== Heart metabolites in R403Q myosin heavy chain cardiomyopathy mice versus controls ==

The R403Q mutation in cardiac alpha-myosin heavy chain causes hypertrophic cardiomyopathy in people, and knock-in mice carrying it serve as a disease model. Resting hearts from mutant and control mice, given a saline injection, were excised while beating, flash-frozen within seconds and profiled for polar metabolites by HILIC mass spectrometry.

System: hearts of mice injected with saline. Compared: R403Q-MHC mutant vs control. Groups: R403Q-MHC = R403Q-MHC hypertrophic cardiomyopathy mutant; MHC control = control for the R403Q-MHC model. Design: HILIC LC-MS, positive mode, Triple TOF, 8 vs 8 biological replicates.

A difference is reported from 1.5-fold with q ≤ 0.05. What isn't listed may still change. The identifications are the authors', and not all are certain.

Of 154 compounds compared, none was higher and 2 lower in “R403Q-MHC” than in “MHC control”.

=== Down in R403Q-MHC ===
Carnosine: 3.5×, 8/8 agree; Anserine: 3.4×, 8/8 agree.

Carnosine and its methylated form anserine, which both fall clearly, are histidine-containing dipeptides found in striated muscle, where they buffer pH and scavenge reactive aldehydes. Their joint decrease may point to a shared step such as carnosine synthesis or histidine and beta-alanine supply rather than to unrelated changes.